Candida albicans orf19.8334 (Septicolysin) [A0A1D8PT83]

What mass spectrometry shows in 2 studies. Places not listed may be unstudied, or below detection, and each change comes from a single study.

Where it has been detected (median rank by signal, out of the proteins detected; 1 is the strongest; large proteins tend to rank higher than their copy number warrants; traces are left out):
- cultured cells  #700 of 3300 (1 study)
- bone marrow-derived macrophages (Mus musculus with Candida albicans)  #2000 of 9300 (1 study)

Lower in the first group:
- Spider medium vs YNB minimal medium — Candida albicans SC5314 cells — 1.9× (n=4)